**Escherichia coli whole-cell proteome pooled across a severe heat shock and recovery time course (rows 1–417 of 2922)**

Escherichia coli cultures were sampled before and at several times after a severe heat shock, including a recovery phase, and whole-cell proteins were measured by label-free LC-MS/MS. Heat shock unfolds proteins and triggers the heat shock response, which raises levels of chaperones such as DnaK, GroEL and GroES. This page pools all time points into one picture of what the cells contain.

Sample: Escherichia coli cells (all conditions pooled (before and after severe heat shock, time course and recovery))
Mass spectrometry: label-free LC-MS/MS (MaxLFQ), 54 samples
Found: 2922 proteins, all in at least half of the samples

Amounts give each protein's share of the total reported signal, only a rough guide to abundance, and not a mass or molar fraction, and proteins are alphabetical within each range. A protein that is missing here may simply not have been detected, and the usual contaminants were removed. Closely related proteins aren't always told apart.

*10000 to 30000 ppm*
Tryptophanase (tnaA); Elongation factor Tu 1 (tufA).

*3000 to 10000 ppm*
Isocitrate lyase (aceA); Pyruvate dehydrogenase E1 component (aceE); Acyl carrier protein (acpP); Alkyl hydroperoxide reductase C (ahpC); Chaperone protein ClpB (clpB); Cold shock-like protein CspC (cspC); Cold shock-like protein CspE (cspE); Chaperone protein DnaK (dnaK); Enolase (eno); Fructose-bisphosphate aldolase class 2 (fbaA); Elongation factor G (fusA); Glyceraldehyde-3-phosphate dehydrogenase A (gapA); 2,3-bisphosphoglycerate-dependent phosphoglycerate mutase (gpmA).
Autonomous glycyl radical cofactor (grcA); Chaperonin GroEL (groEL); Co-chaperonin GroES (groES); Acid stress chaperone HdeA (hdeA); DNA-binding protein H-NS (hns); DNA-binding protein HU-alpha (hupA); DNA-binding protein HU-beta (hupB); Translation initiation factor IF-3 (infC); Outer membrane protein A (ompA); Formate acetyltransferase 1 (pflB); Phosphoglycerate kinase (pgk); Large ribosomal subunit protein uL1 (rplA); Large ribosomal subunit protein uL4 (rplD).
Large ribosomal subunit protein uL5 (rplE); Large ribosomal subunit protein uL6 (rplF); Large ribosomal subunit protein bL9 (rplI); Large ribosomal subunit protein uL10 (rplJ); Large ribosomal subunit protein uL11 (rplK); Large ribosomal subunit protein bL12 (rplL); Large ribosomal subunit protein uL13 (rplM); Large ribosomal subunit protein uL14 (rplN); Large ribosomal subunit protein uL15 (rplO); Large ribosomal subunit protein bL17 (rplQ); Large ribosomal subunit protein bL19 (rplS); Large ribosomal subunit protein bL20 (rplT); Large ribosomal subunit protein bL21 (rplU).
Large ribosomal subunit protein uL22 (rplV); Large ribosomal subunit protein uL24 (rplX); Large ribosomal subunit protein uL29 (rpmC); Large ribosomal subunit protein bL31 (rpmE); Small ribosomal subunit protein bS1 (rpsA); Small ribosomal subunit protein uS2 (rpsB); Small ribosomal subunit protein uS3 (rpsC); Small ribosomal subunit protein uS4 (rpsD); Small ribosomal subunit protein uS5 (rpsE); Small ribosomal subunit protein bS6 (rpsF); Small ribosomal subunit protein uS7 (rpsG); Small ribosomal subunit protein uS9 (rpsI); Small ribosomal subunit protein uS10 (rpsJ).
Small ribosomal subunit protein uS11 (rpsK); Small ribosomal subunit protein uS13 (rpsM); Small ribosomal subunit protein uS14 (rpsN); Small ribosomal subunit protein bS16 (rpsP); Small ribosomal subunit protein bS18 (rpsR); Small ribosomal subunit protein uS19 (rpsS); Trigger factor (tig); Elongation factor Ts (tsf).

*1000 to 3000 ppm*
Biotin carboxylase (accC); Dihydrolipoyllysine-residue acetyltransferase component of pyruvate dehydrogenase complex (aceF); Acetate kinase (ackA); Aconitate hydratase B (acnB); Bifunctional aldehyde-alcohol dehydrogenase AdhE (adhE); Adenylate kinase (adk); Lactaldehyde dehydrogenase (aldA); 3-dehydroquinate synthase (aroB); Aspartate ammonia-lyase (aspA); Aspartate aminotransferase (aspC); ATP synthase subunit alpha (atpA); ATP synthase subunit beta (atpD); ATP synthase subunit b (atpF).
Large ribosomal subunit assembly factor BipA (bipA); DNA-binding transcriptional dual regulator CRP (crp); PTS system glucose-specific EIIA component (crr); Cold shock protein CspA (cspA); D-alanyl-D-alanine carboxypeptidase DacA (dacA); Phosphopentomutase (deoB); Purine nucleoside phosphorylase DeoD-type (deoD); PEP-dependent dihydroxyacetone kinase, phosphoryl donor subunit DhaM (dhaM); RNA polymerase-binding transcription factor DksA (dksA); Ecotin (eco); KHG/KDPG aldolase (eda); Elongation factor P (efp); 3-hydroxydecanoyl-[acyl-carrier-protein] dehydratase (fabA).
3-oxoacyl-[acyl-carrier-protein] synthase 1 (fabB); Malonyl CoA-acyl carrier protein transacylase (fabD); Enoyl-[acyl-carrier-protein] reductase [NADH] FabI (fabI); FKBP-type 22 kDa peptidyl-prolyl cis-trans isomerase (fklB); FKBP-type peptidyl-prolyl cis-trans isomerase FkpA (fkpA); Flavodoxin 1 (fldA); Formyl-CoA:oxalate CoA-transferase (frc); Glutamate decarboxylase beta (gadB); PTS system galactitol-specific EIIA component (gatA); PTS system galactitol-specific EIIC component (gatC); D-tagatose-1,6-bisphosphate aldolase subunit GatY (gatY); Glycine dehydrogenase (decarboxylating) (gcvP); Glycogen synthase (glgA).
Glutamine synthetase (glnA); Anaerobic glycerol-3-phosphate dehydrogenase subunit A (glpA); Glycerol kinase (glpK); Citrate synthase (gltA); Serine hydroxymethyltransferase (glyA); 6-phosphogluconate dehydrogenase, decarboxylating (gnd); Transcription elongation factor GreA (greA); Protein GrpE (grpE); Protein/nucleic acid deglycase 1 (hchA); Acid stress chaperone HdeB (hdeB); Chaperone protein HtpG (htpG); Small heat shock protein IbpA (ibpA); Small heat shock protein IbpB (ibpB).
Isocitrate dehydrogenase [NADP] (icd); Integration host factor subunit alpha (ihfA); Isoleucine--tRNA ligase (ileS); Translation initiation factor IF-1 (infA); Translation initiation factor IF-2 (infB); Cysteine desulfurase IscS (iscS); Iron-sulfur cluster assembly scaffold protein IscU (iscU); Potassium binding protein Kbp (kbp); HTH-type transcriptional regulator KdgR (kdgR); D-lactate dehydrogenase (ldhA); Leucine--tRNA ligase (leuS); Dihydrolipoyl dehydrogenase (lpdA); Major outer membrane lipoprotein Lpp (lpp).
Lysine--tRNA ligase (lysS); Maltose/maltodextrin-binding periplasmic protein (malE); Malate dehydrogenase (mdh); D-galactose/methyl-galactoside binding periplasmic protein MglB (mglB); tRNA uridine 5-carboxymethylaminomethyl modification enzyme MnmG (mnmG); 5'-methylthioadenosine/S-adenosylhomocysteine nucleosidase (mtnN); Nucleoside diphosphate kinase (ndk); Transcription termination/antitermination protein NusA (nusA); Periplasmic oligopeptide-binding protein OppA (oppA); Peroxiredoxin OsmC (osmC); Osmotically-inducible protein Y (osmY); Peptidoglycan-associated lipoprotein (pal); Phosphoenolpyruvate carboxykinase (ATP) (pckA).
Cytosol non-specific dipeptidase (pepD); Phenylalanine--tRNA ligase beta subunit (pheT); Polyribonucleotide nucleotidyltransferase (pnp); Exopolyphosphatase (ppx); Proline--tRNA ligase (proS); Ribose-phosphate pyrophosphokinase (prs); Phosphate acetyltransferase (pta); Phosphocarrier protein HPr (ptsH); Phosphoenolpyruvate-protein phosphotransferase (ptsI); Adenylosuccinate synthetase (purA); Pyruvate kinase I (pykF); Ribose import binding protein RbsB (rbsB); Protein RecA (recA).
Transcription termination factor Rho (rho); 2-iminobutanoate/2-iminopropanoate deaminase (ridA); Large ribosomal subunit protein uL2 (rplB); Large ribosomal subunit protein uL3 (rplC); Large ribosomal subunit protein uL16 (rplP); Large ribosomal subunit protein uL18 (rplR); Large ribosomal subunit protein bL25 (rplY); Large ribosomal subunit protein bL27 (rpmA); Large ribosomal subunit protein bL28 (rpmB); Large ribosomal subunit protein uL30 (rpmD); Large ribosomal subunit protein bL32 (rpmF); Large ribosomal subunit protein bL33 (rpmG); Large ribosomal subunit protein bL36A (rpmJ).
DNA-directed RNA polymerase subunit alpha (rpoA); DNA-directed RNA polymerase subunit beta (rpoB); DNA-directed RNA polymerase subunit beta' (rpoC); DNA-directed RNA polymerase subunit omega (rpoZ); Small ribosomal subunit protein uS8 (rpsH); Small ribosomal subunit protein uS12 (rpsL); Small ribosomal subunit protein uS15 (rpsO); Small ribosomal subunit protein uS17 (rpsQ); Small ribosomal subunit protein bS20 (rpsT); Small ribosomal subunit protein bS21 (rpsU); Protein-export protein SecB (secB); Chaperone protein Skp (skp); FKBP-type peptidyl-prolyl cis-trans isomerase SlyD (slyD).
Dihydrolipoyllysine-residue succinyltransferase component of 2-oxoglutarate dehydrogenase complex (sucB); Succinate--CoA ligase [ADP-forming] subunit beta (sucC); Succinate--CoA ligase [ADP-forming] subunit alpha (sucD); Toxin-antitoxin biofilm protein TabA (tabA); Transaldolase B (talB); Transketolase 1 (tktA); Triosephosphate isomerase (tpiA); Thiol peroxidase (tpx); tRNA (cytidine/uridine-2'-O-)-methyltransferase TrmJ (trmJ); Thioredoxin 1 (trxA); HTH-type transcriptional regulatory protein TyrR (tyrR); Uracil phosphoribosyltransferase (upp); Universal stress protein A (uspA).
Universal stress protein F (uspF); NAD(P)H dehydrogenase (quinone) (wrbA); Sec translocon accessory complex subunit YajC (yajC); Uncharacterized lipoprotein YbaY (ybaY); Putative uncharacterized ABC transporter ATP-binding protein YcjV (ycjV); Protein YjdM (yjdM); Uncharacterized protein YqjD (yqjD).

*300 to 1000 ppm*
Acetyl-coenzyme A carboxylase carboxyl transferase subunit alpha (accA); Acetyl-coenzyme A carboxylase carboxyl transferase subunit beta (accD); Malate synthase A (aceB); Glucose-1-phosphatase (agp); Alkyl hydroperoxide reductase subunit F (ahpF); Alanine--tRNA ligase (alaS); N-acetylmuramoyl-L-alanine amidase AmiC (amiC); L-asparaginase 2 (ansB); Adenine phosphoribosyltransferase (apt); Aerobic respiration control protein ArcA (arcA).
Arginine--tRNA ligase (argS); Bifunctional polymyxin resistance protein ArnA (arnA); Phospho-2-dehydro-3-deoxyheptonate aldolase, Phe-sensitive (aroG); Shikimate kinase 1 (aroK); Aspartate-semialdehyde dehydrogenase (asd); Asparagine--tRNA ligase (asnS); Aspartate--tRNA ligase (aspS); ATP synthase gamma chain (atpG); ATP synthase subunit delta (atpH); Outer membrane protein assembly factor BamA (bamA).
Outer membrane protein assembly factor BamB (bamB); Outer membrane protein assembly factor BamD (bamD); Betaine aldehyde dehydrogenase (betB); ATP-dependent Clp protease proteolytic subunit (clpP); ATP-dependent Clp protease ATP-binding subunit ClpX (clpX); Magnesium transport protein CorA (corA); Transcriptional regulatory protein CpxR (cpxR); Carbon storage regulator (csrA); NADPH-dependent curcumin reductase (curA); Cysteine synthase A (cysK).
D-amino acid dehydrogenase (dadA); 4-hydroxy-tetrahydrodipicolinate synthase (dapA); 2,3,4,5-tetrahydropyridine-2,6-dicarboxylate N-succinyltransferase (dapD); ATP-dependent RNA helicase DeaD (deaD); Periplasmic pH-dependent serine endoprotease DegQ (degQ); Deoxyribose-phosphate aldolase (deoC); Dimethyl sulfoxide reductase DmsA (dmsA); Chaperone protein DnaJ (dnaJ); DNA protection during starvation protein (dps); Thiol:disulfide interchange protein DsbA (dsbA).
Protein ElaB (elaB); Energy-dependent translational throttle protein EttA (ettA); 3-oxoacyl-[acyl-carrier-protein] synthase 2 (fabF); 3-oxoacyl-[acyl-carrier-protein] reductase FabG (fabG); Beta-ketoacyl-[acyl-carrier-protein] synthase III (fabH); Iron(3+)-hydroxamate import ATP-binding protein FhuC (fhuC); Fumarate reductase flavoprotein subunit (frdA); Fumarate reductase iron-sulfur subunit (frdB); Ribosome-recycling factor (frr); Bacterial non-heme ferritin (ftnA).
ATP-dependent zinc metalloprotease FtsH (ftsH); Cell division protein FtsZ (ftsZ); Lactaldehyde reductase (fucO); Fumarate hydratase class I, aerobic (fumA); Ferric uptake regulation protein (fur); Succinate-semialdehyde dehydrogenase [NADP(+)] GabD (gabD); Glutamate/gamma-aminobutyrate antiporter (gadC); UTP--glucose-1-phosphate uridylyltransferase (galF); UTP--glucose-1-phosphate uridylyltransferase (galU); 2-hydroxy-3-oxopropionate reductase (garR).
Galactitol 1-phosphate 5-dehydrogenase (gatD); Aminomethyltransferase (gcvT); Glycolate oxidase subunit GlcD (glcD); Phosphoglucosamine mutase (glmM); Glutamine--fructose-6-phosphate aminotransferase [isomerizing] (glmS); Glutamine-binding periplasmic protein (glnH); Glutamine--tRNA ligase (glnS); Aerobic glycerol-3-phosphate dehydrogenase (glpD); Glutamate synthase [NADPH] large chain (gltB); Glutamate--tRNA ligase (gltX).
Glycine--tRNA ligase alpha subunit (glyQ); Glycine--tRNA ligase beta subunit (glyS); Phosphoheptose isomerase (gmhA); Glutaredoxin 2 (grxB); Glutaredoxin 3 (grxC); Glutaredoxin 4 (grxD); GMP synthase [glutamine-hydrolyzing] (guaA); Inosine-5'-monophosphate dehydrogenase (guaB); DNA gyrase subunit A (gyrA); Glutamate-1-semialdehyde 2,1-aminomutase (hemL).
ADP-L-glycero-D-manno-heptose-6-epimerase (hldD); Hypoxanthine phosphoribosyltransferase (hpt); 33 kDa chaperonin (hslO); ATP-dependent protease ATPase subunit HslU (hslU); ATP-dependent protease subunit HslV (hslV); Integration host factor subunit beta (ihfB); Catalase-peroxidase (katG); 2-dehydro-3-deoxyphosphooctonate aldolase (kdsA); Lipoyl synthase (lipA); Lon protease (lon).
LPS-assembly lipoprotein LptM (lptM); S-ribosylhomocysteine lyase (luxS); Lysine--tRNA ligase, heat inducible (lysU); NAD-dependent malic enzyme (maeA); Maltodextrin phosphorylase (malP); PTS system mannose-specific EIIAB component (manX); PTS system mannose-specific EIIC component (manY); Methionine--tRNA ligase (metG); S-adenosylmethionine synthase (metK); Transcription-repair-coupling factor (mfd).
Magnesium-transporting ATPase, P-type 1 (mgtA); Septum site-determining protein MinD (minD); Intermembrane phospholipid transport system binding protein MlaC (mlaC); Molybdenum cofactor guanylyltransferase (mobA); Cell shape-determining protein MreB (mreB); ATP-dependent lipid A-core flippase (msbA); Glucosamine-6-phosphate deaminase (nagB); Respiratory nitrate reductase 1 alpha chain (narG); Type II NADH:quinone oxidoreductase (ndh); Fe/S biogenesis protein NfuA (nfuA).
Ribonucleoside-diphosphate reductase 1 subunit alpha (nrdA); GDP-mannose pyrophosphatase (nudK); NADH-quinone oxidoreductase subunit C/D (nuoC); NADH-quinone oxidoreductase subunit F (nuoF); NADH-quinone oxidoreductase subunit G (nuoG); NADH-quinone oxidoreductase subunit I (nuoI); Transcription antitermination protein NusB (nusB); Transcription termination/antitermination protein NusG (nusG); Osmotically-inducible putative lipoprotein OsmE (osmE); Gamma-aminobutyraldehyde dehydrogenase (patD).
Pyridoxine 5'-phosphate synthase (pdxJ); Cytosol aminopeptidase (pepA); Peptidase B (pepB); Aminopeptidase N (pepN); 6-phosphogluconolactonase (pgl); Phosphoglucomutase (pgm); Phenylalanine--tRNA ligase alpha subunit (pheS); Glycerol-3-phosphate acyltransferase (plsB); Inorganic pyrophosphatase (ppa); Peptidyl-prolyl cis-trans isomerase B (ppiB).
Peptidyl-prolyl cis-trans isomerase C (ppiC); Periplasmic chaperone PpiD (ppiD); Phosphoenolpyruvate synthase (ppsA); Peptide chain release factor RF2 (prfB); Oligopeptidase A (prlC); Proline/betaine transporter (proP); RNA chaperone ProQ (proQ); Phage shock protein A (pspA); Thiosulfate sulfurtransferase PspE (pspE); PTS system glucose-specific EIICB component (ptsG).
Bifunctional protein PutA (putA); Pyruvate kinase II (pykA); CTP synthase (pyrG); Ribosome-associated inhibitor A (raiA); Riboflavin biosynthesis protein RibD (ribD); 6,7-dimethyl-8-ribityllumazine synthase (ribE); Ribonuclease E (rne); Cytoskeleton protein RodZ (rodZ); Ribose-5-phosphate isomerase A (rpiA); Large ribosomal subunit protein uL23 (rplW).
Large ribosomal subunit protein bL35 (rpmI); RNA polymerase sigma factor RpoD (rpoD); RNA polymerase sigma factor RpoS (rpoS); Regulator of ribonuclease activity B (rraB); Succinate dehydrogenase flavoprotein subunit (sdhA); Succinate dehydrogenase iron-sulfur subunit (sdhB); Protein-export membrane protein SecG (secG); Protein translocase subunit SecY (secY); Serine--tRNA ligase (serS); Superoxide dismutase [Mn] (sodA).
Superoxide dismutase [Fe] (sodB); Biosynthetic arginine decarboxylase (speA); Polyamine aminopropyltransferase (speE); Protease 4 (sppA); Stationary-phase-induced ribosome-associated protein (sra); Single-stranded DNA-binding protein (ssb); Stringent starvation protein A (sspA); DNA-binding protein StpA (stpA); 2-oxoglutarate dehydrogenase E1 component (sucA); Nus factor SuhB (suhB).
Chaperone SurA (surA); Transaldolase A (talA); PFL-like enzyme TdcE (tdcE); L-threonine 3-dehydrogenase (tdh); Queuine tRNA-ribosyltransferase (tgt); Threonine--tRNA ligase (thrS); Pole-localizer protein TmaR (tmaR); PTS system trehalose-specific EIIBC component (treB); Trehalose-6-phosphate hydrolase (treC); Thioredoxin reductase (trxB).
Nucleoside-specific channel-forming protein Tsx (tsx); tRNA-cytidine(32) 2-sulfurtransferase (ttcA); Tyrosine--tRNA ligase (tyrS); Universal stress protein UP12 (uspG); Valine--tRNA ligase (valS); UDP-N-acetyl-D-mannosaminuronic acid transferase (wecG); Uncharacterized protein YahG (yahG); Uncharacterized protein YahO (yahO); Uncharacterized lipoprotein YajG (yajG); Nucleotide-binding protein YajQ (yajQ).
Nucleoid-associated protein YbaB (ybaB); UPF0250 protein YbeD (ybeD); Ribosomal protein S12 methylthiotransferase accessory factor YcaO (ycaO); Uncharacterized protein YccJ (yccJ); Probable phosphatase YcdX (ycdX); 7-methyl-GTP pyrophosphatase (yceF); Uncharacterized metal-dependent hydrolase YcfH (ycfH); Ribosome-binding ATPase YchF (ychF); NADP-dependent 3-hydroxy acid dehydrogenase YdfG (ydfG); Putative NAD(P)H nitroreductase YdjA (ydjA).
Probable transcriptional regulatory protein YebC (yebC); Uncharacterized lipoprotein YedD (yedD); Elongation factor P-like protein (yeiP); UPF0381 protein YfcZ (yfcZ); Uncharacterized protein YgaM (ygaM); Uncharacterized lipoprotein YgdI (ygdI); UPF0149 protein YgfB (ygfB); tRNA-modifying protein YgfZ (ygfZ); Uncharacterized protein YggL (yggL); Protein YgiW (ygiW).
RNA-binding protein YhbY (yhbY); Protein YibA (yibA); Uncharacterized protein YibN (yibN); Membrane protein insertase YidC (yidC); UPF0337 protein YjbJ (yjbJ); Cell division protein ZapB (zapB); Z-ring associated protein G (zapG); Glucose-6-phosphate 1-dehydrogenase (zwf).

Values are each protein's share of total measured intensity, not absolute amounts. Elongation factors Tu and G and many ribosomal proteins dominate the top of the list, as expected for growing bacteria. The chaperones GroEL, GroES, DnaK and trigger factor also rank high, and the pooled levels mix unstressed and heat-shocked samples. Tryptophanase is also abundant, and pyruvate formate-lyase and its glycyl radical cofactor GrcA rank high, which points to fermentative metabolism during part of the culture.